Title: Homo sapiens PITPNB (Phosphatidylinositol transfer protein beta isoform) (entries 1 to 241 of 966)

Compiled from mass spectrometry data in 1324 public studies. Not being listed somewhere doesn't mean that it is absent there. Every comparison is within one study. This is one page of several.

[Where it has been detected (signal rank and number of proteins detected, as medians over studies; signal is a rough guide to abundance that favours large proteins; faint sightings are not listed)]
- esophageal epithelium	no. 150 of 2500 (1 study)
- OECM-1 cells	no. 390 of 6700 (1 study)
- skin-derived mast cells	no. 310 of 4100 (1 study)
- LPS141 cells	no. 490 of 8200 (1 study)
- head and neck squamous cell carcinoma tumor	no. 550 of 9200 (1 study)
- RD cells (Homo sapiens with Enterovirus A71)	no. 300 of 2600 (1 study)
- SQ20B cells	no. 350 of 3200 (1 study)
- SK-MEL-147 cells	no. 560 of 8000 (1 study)
- NCH82 cells	no. 330 of 2600 (1 study)
- KM12L4a cells	no. 500 of 5600 (1 study)
- urothelial tumor cells	no. 400 of 3700 (1 study)
- NCI-H1975 cells	no. 500 of 5500 (2 studies, 450 to 540)
- BLM cells	no. 590 of 7700 (1 study)
- SK-N-BE(2)-C cells	no. 470 of 4700 (1 study)
- T2 cells	no. 480 of 4700 (1 study)
- JJN-3 cells	no. 650 of 8400 (1 study)
- urothelial tumoroids	no. 440 of 3800 (1 study)
- tonsil	no. 510 of 5000 (1 study)
- MEL202 R625G-DEG cells	no. 650 of 7900 (1 study)
- kidney tubular epithelial cells	no. 700 of 9200 (1 study)
- lymphoma cell lines	no. 700 of 9100 (1 study)
- lentoid bodies	no. 700 of 8700 (1 study)
- U2OS cells	no. 530 of 5000 (19 studies, middle half 390 to 750)
- HCCLM3 cells	no. 590 of 5800 (1 study)
- 1321N1 cells	no. 830 of 11000 (1 study)
- HaCaT cells (Homo sapiens with Human alphaherpesvirus 1)	no. 610 of 5800 (1 study)
- JSQ-3 cells	no. 460 of 3300 (1 study)
- BxPC-3 cells	no. 470 of 3300 (3 studies, 470 to 1200)
- RC-K8 cells	no. 740 of 7800 (1 study)
- HEK293A cells	no. 560 of 4400 (1 study)
- T-ALL cells	no. 730 of 7500 (1 study)
- stem cell-derived cerebral organoids	no. 640 of 5600 (1 study)
- stratum corneum	no. 510 of 3500 (1 study)
- LM2 cells	no. 740 of 7400 (1 study)
- Ewing sarcoma xenograft tumors (Homo sapiens with Mus musculus)	no. 650 of 5600 (1 study)
- THP-1 macrophages (Homo sapiens with Vaccinia virus)	no. 750 of 7200 (1 study)
- A549 cells (Homo sapiens with Simian adenovirus Y25 with Severe acute respiratory syndrome coronavirus 2)	no. 720 of 6400 (1 study)
- pleura	no. 670 of 5500 (1 study)
- ERα-CALUX cells	no. 620 of 4700 (1 study)
- hESC-derived organoids	no. 760 of 7200 (1 study)
- SK-N-BE(2) cells	no. 740 of 6600 (2 studies, 540 to 940)
- cervical squamous cell carcinoma cells	no. 730 of 6300 (1 study)
- WM239A cells	no. 780 of 7200 (1 study)
- NB1 cells	no. 840 of 8300 (2 studies, 760 to 920)
- GP2d cells	no. 740 of 6200 (1 study)
- cultured breast cell line	no. 780 of 6900 (1 study)
- SCC61 cells	no. 540 of 3300 (1 study)
- HFFF-TERT fibroblasts (Homo sapiens with Vaccinia virus)	no. 790 of 6900 (2 studies, 720 to 860)
- 143B cells	no. 640 of 4500 (1 study)
- GSC456 glioblastoma stem cells	no. 800 of 7000 (1 study)
- HFFF-TERT fibroblasts	no. 790 of 6900 (2 studies, 720 to 860)
- HEK293 Flp-In cells	no. 880 of 8400 (1 study)
- TEX cells	no. 780 of 6800 (1 study)
- SiHa cells (Homo sapiens with Human papillomavirus type 16)	no. 600 of 3900 (1 study)
- mammary xenograft tumor (Homo sapiens with Mus musculus)	no. 860 of 8100 (1 study)
- endothelial cells	no. 630 of 4300 (1 study)
- urothelial cells (Homo sapiens with BK polyomavirus)	no. 840 of 7500 (1 study)
- MRC-5 cells (Homo sapiens with Simian adenovirus Y25 with Severe acute respiratory syndrome coronavirus 2)	no. 740 of 5900 (1 study)
- K029A cells	no. 780 of 6600 (1 study)
- internal thoracic artery endothelial cells	no. 530 of 3000 (1 study)
- urothelial cells	no. 840 of 7500 (1 study)
- osteosarcoma cells	no. 820 of 7100 (1 study)
- HUVEC-CS cells	no. 750 of 5900 (1 study)
- Hs 578T cells	no. 730 of 5600 (2 studies, 400 to 1100)
- Merkel cell carcinoma xenograft tumor (Homo sapiens with Mus musculus)	no. 1000 of 11000 (1 study)
- LS180 cells	no. 1000 of 11000 (1 study)
- luminal progenitor cells	no. 760 of 5800 (1 study)
- prostate cancer organoids	no. 840 of 7100 (1 study)
- A1847 cells	no. 660 of 4400 (1 study)
- HL-60 cells	no. 730 of 5400 (5 studies, 620 to 2000)
- HBEC3-KT cells	no. 680 of 4600 (1 study)
- KCNR cells	no. 940 of 8700 (1 study)
- neuroblastoma cells	no. 530 of 2700 (2 studies, 450 to 610)
- BT-549 cells	no. 780 of 5900 (4 studies, 660 to 970)
- trophectoderm-like cells	no. 950 of 8600 (1 study)
- COR-L24 cells	no. 940 of 8500 (1 study)
- NCI-H929 cells	no. 950 of 8500 (1 study)
- retinal pigment epithelium	no. 870 of 7100 (1 study)
- mature monocyte-derived dendritic cells (Homo sapiens with human herpesvirus 1)	no. 640 of 3800 (1 study)
- low-grade serous ovarian cancer cells	no. 600 of 3400 (1 study)
- KM12C cells	no. 860 of 6800 (1 study)
- Flp-In 293 cells	no. 920 of 7700 (1 study)
- C-28/I2 cells	no. 650 of 3800 (1 study)
- HFFF2 cells	no. 870 of 6700 (1 study)
- colorectal cancer organoids	no. 840 of 6200 (3 studies, 790 to 1000)
- A673 cells	no. 820 of 5900 (2 studies, 550 to 1100)
- mature monocyte-derived dendritic cells (Homo sapiens with human herpesvirus 2)	no. 660 of 3800 (1 study)
- HEK293T cells	no. 730 of 4700 (50 studies, middle half 570 to 970)
- H1299 cells	no. 920 of 7300 (3 studies, 700 to 1200)
- ALL-SIL cells	no. 620 of 3300 (1 study)
- HMEC-1 cells	no. 630 of 3300 (1 study)
- Flp-In T-REx 293 cells	no. 990 of 8300 (1 study)
- HPB-ALL cells	no. 620 of 3200 (1 study)
- keratinocytes	no. 700 of 4100 (6 studies, 670 to 1600)
- OVCAR-3 cells	no. 930 of 7300 (3 studies, 780 to 2800)
- monocyte-derived mature dendritic cells	no. 680 of 3900 (1 study)
- LP-1 cells	no. 990 of 8100 (1 study)
- monocyte-derived mature dendritic cells (Homo sapiens with Human alphaherpesvirus 2)	no. 690 of 3900 (1 study)
- placenta barrier model	no. 930 of 7000 (1 study)
- SH-SY5Y cells	no. 960 of 7300 (14 studies, middle half 720 to 1100)
- fibroblasts (Homo sapiens with Murine respirovirus)	no. 960 of 7300 (1 study)
- HMy2.C1R cells	no. 990 of 7700 (1 study)
- bladder cancer cell lines	no. 790 of 4900 (1 study)
- U-87 MG cells	no. 820 of 5200 (4 studies, 610 to 1700)
- KM12SM cells	no. 930 of 6700 (1 study)
- OMM2.5 cells	no. 660 of 3400 (1 study)
- pancreatic duct-like organoids	no. 820 of 5200 (2 studies, 730 to 900)
- N/TERT keratinocytes	no. 780 of 4700 (1 study)
- Ewing sarcoma cells	no. 980 of 7300 (1 study)
- PNT1A cells	no. 830 of 5300 (1 study)
- dermal lymphatic endothelial cells	no. 780 of 4600 (1 study)
- NCI-H2030 cells	no. 920 of 6500 (2 studies, 740 to 1100)
- P12-ICHIKAWA cells	no. 660 of 3300 (1 study)
- monocyte-derived mature dendritic cells (Homo sapiens with Human alphaherpesvirus 1)	no. 720 of 3900 (1 study)
- OKF6/TERT1 cells	no. 740 of 4100 (1 study)
- HEK293 cells	no. 850 of 5500 (50 studies, middle half 660 to 1000)
- BE(2)-C cells	no. 850 of 5400 (2 studies, 620 to 1100)
- double-positive cells	no. 880 of 5800 (1 study)
- giant cell tumor of bone cells	no. 980 of 7000 (1 study)
- HT-1080 cells	no. 830 of 5000 (5 studies, 610 to 1300)
- SK-MEL-2 cells	no. 1000 of 8000 (1 study)
- differentiated neural progenitor cells	no. 900 of 5900 (1 study)
- KARPAS-45 cells	no. 680 of 3400 (1 study)
- epidermis of skin equivalent	no. 720 of 3700 (1 study)
- Jurkat cells	no. 890 of 5600 (17 studies, middle half 710 to 990)
- AC16 cells	no. 950 of 6500 (2 studies, 760 to 1200)
- A-498 cells	no. 870 of 5300 (2 studies, 790 to 960)
- HAP1 cells	no. 1000 of 7000 (12 studies, middle half 890 to 1200)
- HaCaT cells	no. 760 of 3900 (7 studies, 580 to 1300)
- SNU-C5 cells (Homo sapiens with Escherichia coli)	no. 1100 of 9100 (1 study)
- Kasumi-1 cells	no. 860 of 5000 (2 studies, 650 to 1100)
- RKO cells	no. 870 of 5200 (9 studies, middle half 800 to 1200)
- mobilized peripheral blood CD34+ cells	no. 1100 of 8300 (1 study)
- BEAS-2B cells	no. 870 of 5100 (2 studies, 830 to 900)
- iPSC-derived retinal pigment epithelium	no. 1100 of 7600 (1 study)
- ARPE-19 cells	no. 980 of 6600 (2 studies, 970 to 990)
- SCC13 cells	no. 810 of 4400 (1 study)
- liver spheroids	no. 940 of 5900 (1 study)
- trophoblast stem cells	no. 810 of 4400 (1 study)
- KMS-34 cells	no. 840 of 4700 (1 study)
- SK-N-BE(2) cells (Homo sapiens with Human alphaherpesvirus 3)	no. 920 of 5600 (1 study)
- MDA-MB-468 cells	no. 920 of 5600 (5 studies, 650 to 1100)
- SK-MEL-28 cells	no. 1000 of 7000 (2 studies, 560 to 1500)
- 293T cells	no. 910 of 5400 (2 studies, 530 to 1300)
- skin organoid epidermis	no. 1000 of 7100 (1 study)
- LN-18 cells	no. 590 of 2300 (1 study)
- AC16 cells (Homo sapiens with Severe acute respiratory syndrome coronavirus 2)	no. 820 of 4400 (1 study)
- 451Lu cells	no. 780 of 4000 (1 study)
- SUM159PT cells	no. 930 of 5600 (5 studies, 640 to 1200)
- pancreatic stellate cells	no. 640 of 2600 (2 studies, 490 to 790)
- NCI-H1568 cells	no. 1100 of 7200 (1 study)
- UM-UC-3 cells	no. 800 of 4100 (2 studies, 690 to 920)
- HGEK-16 gingival keratinocytes (Homo sapiens with Aggregatibacter aphrophilus)	no. 720 of 3300 (1 study)
- HFFF2 cells (Homo sapiens with Human betaherpesvirus 5)	no. 1000 of 6800 (1 study)
- differentiated SH-SY5Y cells	no. 460 of 1300 (1 study)
- A549 cells (Homo sapiens with Influenza B virus)	no. 910 of 5300 (1 study)
- fibroblasts (Homo sapiens with human cytomegalovirus)	no. 1000 of 6600 (1 study)
- CCRF-CEM cells	no. 760 of 3600 (1 study)
- mature monocyte-derived dendritic cells	no. 770 of 3800 (1 study)
- LOUCY cells	no. 760 of 3600 (1 study)
- SeAx cells	no. 740 of 3500 (1 study)
- OPM-2 cells	no. 1100 of 8100 (1 study)
- LX-2 cells	no. 1100 of 7300 (2 studies, 930 to 1200)
- iPSC-derived neuronal cells	no. 1100 of 7600 (1 study)
- A431 cells	no. 990 of 6200 (4 studies, 750 to 1900)
- HGEK-16 gingival keratinocytes (Homo sapiens with Aggregatibacter aphrophilus with Aggregatibacter actinomycetemcomitans)	no. 730 of 3300 (1 study)
- SD-1 cells	no. 960 of 5700 (1 study)
- Caki-2 cells	no. 720 of 3300 (1 study)
- RS4;11 cells	no. 970 of 5800 (1 study)
- PANC-1 and stellate cell co-culture	no. 600 of 2200 (1 study)
- MOLM-13 cells	no. 970 of 5800 (3 studies, 850 to 1300)
- H441 cells	no. 1100 of 7700 (2 studies, 930 to 1300)
- RPMI-8226 cells	no. 890 of 4900 (3 studies, 730 to 1000)
- CD4+CCR6+ T cells	no. 900 of 5000 (1 study)
- EGI-1 cells	no. 970 of 5800 (1 study)
- SNU-C5 cells	no. 1100 of 8000 (1 study)
- SNU-387 cells	no. 1000 of 6300 (2 studies)
- renal proximal tubular epithelial cells	no. 1100 of 7500 (1 study)
- OVCAR-8 cells	no. 1000 of 6000 (3 studies, 610 to 1500)
- osteoblasts	no. 1100 of 7100 (1 study)
- SW480 cells	no. 1000 of 6500 (9 studies, middle half 890 to 1300)
- synovial membrane	no. 1100 of 7000 (1 study)
- tumor pericytes	no. 970 of 5600 (1 study)
- SKM-1 cells	no. 1000 of 6000 (1 study)
- organotypic epidermis	no. 1100 of 6700 (1 study)
- renal proximal tubular epithelial cells (Homo sapiens with BK polyomavirus)	no. 1100 of 7500 (1 study)
- dermal microvascular endothelial cells	no. 1100 of 6700 (2 studies, 930 to 1200)
- HUVEC	no. 1000 of 6300 (6 studies, 640 to 1700)
- HGEK-16 gingival keratinocytes (Homo sapiens with Aggregatibacter actinomycetemcomitans)	no. 760 of 3300 (1 study)
- Huh7 xenograft tumor (Homo sapiens with Mus musculus)	no. 880 of 4400 (1 study)
- iPSC-derived astrocytes (Homo sapiens with JC polyomavirus)	no. 1100 of 7600 (1 study)
- HSB-2 cells	no. 760 of 3300 (1 study)
- IMR-32 cells	no. 750 of 3200 (1 study)
- LS1034 cells	no. 1200 of 7900 (1 study)
- Calu-3 cells (Homo sapiens with Severe acute respiratory syndrome coronavirus 2)	no. 1200 of 7400 (4 studies, 550 to 1300)
- Huh7 cells (Homo sapiens with MERS coronavirus)	no. 1100 of 6900 (1 study)
- QBI-293 cells	no. 1100 of 7000 (1 study)
- Expi293F cells	no. 780 of 3400 (1 study)
- neurons	no. 1000 of 5800 (1 study)
- cholangiocytes	no. 1200 of 7500 (1 study)
- PEER cells	no. 790 of 3400 (1 study)
- WI-38 cells	no. 680 of 2500 (1 study)
- RPTEC/TERT1 cells	no. 780 of 3300 (2 studies, 690 to 880)
- teratoma	no. 790 of 3400 (1 study)
- cultured cancer cells	no. 1200 of 8300 (1 study)
- SW620 cells	no. 1100 of 6500 (5 studies, 660 to 1400)
- telencephalic organoids	no. 1100 of 5900 (1 study)
- hTERT RPE-1 cells	no. 1200 of 7100 (3 studies, 1100 to 1200)
- trophectoderm stem cells	no. 750 of 3000 (1 study)
- MFM223 and MDA-MB-231 cells	no. 1100 of 6900 (1 study)
- pluripotent stem cells	no. 1000 of 5600 (1 study)
- bronchial epithelial cells (Homo sapiens with Severe acute respiratory syndrome-related coronavirus)	no. 1000 of 5400 (1 study)
- naive pluripotent stem cells	no. 910 of 4300 (1 study)
- Mast97 cells	no. 1300 of 8700 (1 study)
- LN-229 cells	no. 620 of 2000 (2 studies)
- Huh7 cells	no. 1200 of 7000 (12 studies, middle half 910 to 1800)
- iPSC-derived midbrain dopaminergic neurons	no. 1100 of 6800 (2 studies, 900 to 1400)
- dental pulp stem cells	no. 920 of 4400 (1 study)
- RERF-LC-KJ cells	no. 800 of 3300 (1 study)
- SCaBER cells	no. 1000 of 5400 (1 study)
- infrarenal aorta	no. 680 of 2300 (1 study)
- CD4+ T cells	no. 1200 of 7700 (3 studies, 970 to 3400)
- ME-1 cells	no. 1100 of 5800 (1 study)
- glioblastoma	no. 1100 of 6400 (5 studies, 770 to 1800)
- iPSC-derived cardiac cells	no. 1200 of 6800 (1 study)
- mesangial cells	no. 1200 of 6800 (1 study)
- WaGa cells (Homo sapiens with Merkel cell polyomavirus)	no. 910 of 4200 (1 study)
- bile	no. 630 of 2000 (2 studies, 320 to 950)
- stem cell-derived cardiomyocyte aggregates	no. 890 of 4000 (1 study)
- ovarian clear cell carcinoma cells	no. 1100 of 6100 (1 study)
- leukemic stem/progenitor cells	no. 1200 of 7800 (1 study)
- WPMY-1 cells	no. 780 of 3100 (1 study)
- SK-OV-3 cells	no. 940 of 4400 (4 studies, 650 to 1800)
- imBMEP-A cells	no. 840 of 3500 (1 study)
- iPSC-derived neural cells	no. 1300 of 8300 (1 study)
- SEM cells	no. 1300 of 8100 (1 study)
- neural stem cells	no. 1300 of 8400 (2 studies, 990 to 1600)
- urinary bladder	no. 970 of 4600 (1 study)
- THP-1 macrophages	no. 990 of 4800 (9 studies, middle half 930 to 1200)
- 293T cells (Homo sapiens with Severe acute respiratory syndrome coronavirus 2)	no. 1300 of 7600 (1 study)
- PSN1 cells	no. 1400 of 8900 (1 study)